Eef1e1, Eukaryotic translation elongation factor 1 epsilon-1, Mus musculus (entries 1 to 160 of 321)

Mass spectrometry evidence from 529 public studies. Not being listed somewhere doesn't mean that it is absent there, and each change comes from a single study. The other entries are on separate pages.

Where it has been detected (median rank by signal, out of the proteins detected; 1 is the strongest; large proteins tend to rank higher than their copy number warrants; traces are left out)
primary neurons — no. 740 of 9200 (1 study)
hematopoietic progenitor cells — no. 760 of 6600 (1 study)
Paneth cells (Mus musculus with Salmonella enterica) — no. 650 of 4600 (1 study)
Paneth cells — no. 660 of 4600 (1 study)
spermatocytes — no. 960 of 7000 (1 study)
Th2 cells — no. 1000 of 7200 (2 studies, 970 to 1100)
gastruloids — no. 900 of 5000 (1 study)
B16-F10 cells — no. 1100 of 7400 (1 study)
reticulocytes — no. 580 of 2000 (1 study)
CD4+ T cells — no. 1100 of 6600 (8 studies, middle half 960 to 1800)
neuroblastoma tumor — no. 1300 of 8200 (2 studies, 1100 to 1500)
MH22a cells — no. 1100 of 6300 (1 study)
Hepa 1-6 cells — no. 1100 of 6100 (2 studies, 920 to 1300)
hippocampal CA pyramidal cell layer — no. 870 of 3800 (1 study)
LM3 cells — no. 1100 of 5800 (1 study)
Th17 cells — no. 1000 of 4600 (2 studies, 920 to 1100)
immortalized bone marrow-derived macrophages — no. 1000 of 4400 (5 studies, 570 to 1300)
cytotoxic T cells — no. 1200 of 6600 (5 studies, 1000 to 2100)
bone marrow inflammatory monocytes — no. 1200 of 6700 (1 study)
lymph node T cells — no. 1300 of 7000 (1 study)
Pfa1 embryonic fibroblasts — no. 680 of 1900 (1 study)
blood progenitor cells — no. 1400 of 8300 (1 study)
small cell lung cancer cells — no. 1200 of 5700 (1 study)
N9 microglia — no. 1300 of 6300 (1 study)
CGR8 cells — no. 1200 of 6000 (1 study)
cortical GFP-negative cells — no. 1000 of 3900 (2 studies, 800 to 1300)
CD8+ T cells — no. 1400 of 6500 (14 studies, middle half 840 to 1800)
kidney medullary cells — no. 1100 of 4200 (1 study)
RAW264.7 cells (Mus musculus with Streptococcus suis) — no. 900 of 2800 (1 study)
T-cell blasts — no. 1100 of 4100 (1 study)
pancreas — no. 1400 of 7000 (3 studies, 1400 to 1600)
dorsal root ganglion — no. 1500 of 7900 (3 studies, 850 to 1600)
mini-oocytes — no. 1300 of 6000 (1 study)
Hoxb8-derived macrophages — no. 1300 of 5100 (2 studies, 860 to 1700)
activated B cells — no. 1600 of 7800 (2 studies, 1400 to 1700)
osteoclasts — no. 1100 of 3400 (1 study)
cortical projection neurons — no. 680 of 1400 (1 study)
embryonic cerebral cortex — no. 1400 of 6200 (2 studies, 960 to 1900)
neural progenitor cells — no. 1200 of 4600 (2 studies, 1100 to 1400)
BMA3.1A7 cells — no. 1400 of 5500 (1 study)
MEF cells — no. 1300 of 5100 (1 study)
BV-2 cells — no. 1400 of 6000 (5 studies, 770 to 2200)
neocortex — no. 1300 of 5100 (1 study)
NSC-34 cells — no. 1500 of 6300 (1 study)
pancreatic cancer organoids — no. 1300 of 5100 (1 study)
fibroblasts — no. 1500 of 6400 (2 studies, 1300 to 1700)
iKras PDAC cells — no. 1400 of 5100 (1 study)
activated splenocytes — no. 1300 of 5000 (1 study)
embryonic stem cells — no. 1400 of 4900 (26 studies, middle half 1100 to 1700)
Ba/F3 cells — no. 1400 of 4900 (3 studies, 840 to 1400)
J774A.1 cells — no. 1500 of 5900 (1 study)
RAW264.7 cells — no. 1400 of 5100 (4 studies, 1000 to 1500)
dentate gyrus granule cell layer — no. 1200 of 3700 (1 study)
CT26 cells — no. 920 of 2100 (1 study)
LLC cells — no. 1500 of 5500 (1 study)
γδT17 cells — no. 1600 of 6100 (1 study)
CLU177 cells — no. 1300 of 4100 (1 study)
hippocampal neurons — no. 1800 of 7300 (2 studies, 1500 to 2100)
Neuro-2a cells — no. 1800 of 6900 (3 studies, 1300 to 1900)
somites — no. 1800 of 7500 (1 study)
embryo — no. 1600 of 5700 (1 study)
primary myoblasts — no. 1500 of 5000 (2 studies, 910 to 2100)
Hoxb8 progenitor cells — no. 1500 of 4800 (1 study)
head — no. 1600 of 5800 (1 study)
spinal cord neural stem cells — no. 1600 of 5400 (1 study)
AML cells — no. 1600 of 5600 (1 study)
fetal liver HSPCs — no. 1300 of 3800 (1 study)
anterior presomitic mesoderm — no. 1900 of 7500 (1 study)
pancreatic epithelial cells — no. 1600 of 5400 (1 study)
round spermatids — no. 1700 of 6100 (2 studies, 1700 to 1800)
mast cells — no. 1800 of 6600 (1 study)
thymus — no. 2000 of 7800 (3 studies, 1500 to 2200)
peritoneal mast cells — no. 1500 of 4700 (1 study)
embryonic fibroblasts — no. 1600 of 5300 (24 studies, middle half 1200 to 2000)
immortalized macrophages — no. 1300 of 3400 (2 studies, 830 to 1800)
NCU10K cells — no. 1300 of 3600 (1 study)
neural stem cells — no. 1400 of 4000 (3 studies, 580 to 2100)
pancreatic cancer cells — no. 1900 of 7100 (1 study)
activated T cells — no. 1100 of 2300 (1 study)
spinal cord stem cell cultures — no. 1600 of 4900 (1 study)
MutuDC cells — no. 1800 of 6400 (1 study)
AML12 cells — no. 1700 of 5800 (2 studies, 1700 to 1800)
tenocytes — no. 1800 of 6200 (1 study)
pre-B cells — no. 1300 of 3100 (1 study)
C2C12 myotubes — no. 1400 of 3800 (3 studies, 320 to 1500)
full-grown oocytes — no. 1500 of 4200 (1 study)
morula — no. 1500 of 4300 (2 studies, 1500 to 1600)
KPK cells — no. 1400 of 3700 (1 study)
cortical neurons — no. 1700 of 5200 (8 studies, middle half 1600 to 2200)
intestinal organoids — no. 1700 of 5300 (2 studies, 1500 to 2000)
lens — no. 1300 of 3100 (2 studies, 970 to 1700)
epididymal white adipose tissue — no. 1800 of 5500 (4 studies, 1200 to 2900)
bone marrow — no. 1900 of 6200 (3 studies, 1700 to 2900)
jejunum — no. 2000 of 6700 (2 studies, 1600 to 2300)
B16 cells — no. 1800 of 5600 (1 study)
posterior presomitic mesoderm — no. 2100 of 7400 (1 study)
colon (Mus musculus with Citrobacter rodentium) — no. 1700 of 4700 (1 study)
mIMCD-3 cells — no. 1700 of 5100 (2 studies, 1100 to 2400)
mammary tumor cells — no. 1300 of 2700 (1 study)
olfactory bulb — no. 1500 of 3600 (1 study)
rectus femoris muscle — no. 1300 of 2700 (1 study)
preCFU-E bone marrow progenitors — no. 1600 of 4400 (1 study)
blastocyst — no. 1700 of 4400 (3 studies, 1100 to 1700)
hepatoma cells — no. 2300 of 8600 (1 study)
KP-1 cells — no. 1500 of 3600 (1 study)
bone marrow-derived macrophages — no. 2000 of 6100 (9 studies, middle half 1900 to 2300)
retinal progenitor cells — no. 1800 of 4700 (1 study)
calvarial osteoblasts — no. 1800 of 4800 (1 study)
spermatogonia — no. 2000 of 5900 (2 studies, 1200 to 2700)
reprogrammed hepatocytes — no. 1600 of 3800 (1 study)
lung adenocarcinoma cells — no. 1900 of 5500 (1 study)
muscle-tendon junction — no. 1500 of 3400 (1 study)
leukemia stem cells — no. 2000 of 6100 (2 studies, 1200 to 2800)
cultured microglia — no. 2200 of 7000 (1 study)
pluripotent stem cells — no. 2200 of 7000 (1 study)
lens fiber cells — no. 1300 of 2300 (1 study)
cerebral cortex — no. 2100 of 6300 (11 studies, middle half 2000 to 2800)
NIH-3T3 cells — no. 1900 of 5300 (6 studies, 1000 to 3100)
spleen — no. 2200 of 6600 (11 studies, middle half 1700 to 2300)
GT1-7 cells — no. 1600 of 3700 (1 study)
granulosa cells — no. 1500 of 3200 (1 study)
lung fibroblasts — no. 2300 of 7100 (1 study)
naive CD4+ T cells — no. 1500 of 3100 (1 study)
3T3-L1 adipocytes — no. 1500 of 3000 (1 study)
peritoneal exudate cells — no. 1900 of 4700 (1 study)
IMG microglial cells — no. 2400 of 7700 (2 studies, 1800 to 3000)
MIN6 cells — no. 2100 of 5600 (2 studies, 1100 to 3100)
skin fibroblasts — no. 2100 of 5400 (1 study)
marginal zone B cells — no. 2000 of 4900 (1 study)
splenic marginal zone B cells — no. 2000 of 4900 (1 study)
Purkinje cells — no. 1500 of 2600 (1 study)
tendon — no. 1700 of 3600 (1 study)
cortico-hippocampal neurons — no. 1800 of 3800 (1 study)
cortical astrocytes — no. 2400 of 6500 (1 study)
spleen T cells — no. 1700 of 3300 (1 study)
renal proximal tubule cells — no. 1300 of 2000 (1 study)
heart left ventricle — no. 1900 of 4200 (3 studies, 1200 to 2400)
distal colon — no. 2300 of 6000 (1 study)
submandibular gland — no. 1800 of 3900 (1 study)
T cells — no. 2500 of 6800 (2 studies, 1300 to 3700)
proximal colon — no. 2300 of 5900 (1 study)
C2C12 cells — no. 2400 of 6100 (2 studies, 1100 to 3600)
inhibitory forebrain neurons — no. 1900 of 3800 (1 study)
ML-1 cells — no. 2500 of 7000 (1 study)
ileum — no. 2400 of 6100 (1 study)
quadriceps muscle — no. 2000 of 4200 (2 studies, 1400 to 2500)
cortical cultures — no. 2000 of 4200 (1 study)
cancer-associated fibroblasts — no. 2300 of 5500 (1 study)
pericytes — no. 2200 of 5000 (1 study)
oocytes and preimplantation embryos — no. 1600 of 2600 (1 study)
thalamus — no. 2900 of 8800 (1 study)
alveolar macrophages — no. 2000 of 4000 (1 study)
cortical cultures (Mus musculus with Human alphaherpesvirus 1) — no. 2000 of 4100 (1 study)
B cells — no. 2600 of 6800 (2 studies, 2500 to 2700)
preosteoclasts — no. 2400 of 5600 (1 study)
circle of Willis — no. 2000 of 4000 (1 study)
bone marrow monocytes — no. 2100 of 4100 (1 study)
astrocytes — no. 2700 of 6800 (2 studies, 1900 to 3400)
cerebellum — no. 2600 of 6500 (4 studies, 1000 to 3400)
testis — no. 2300 of 5200 (9 studies, middle half 1700 to 2500)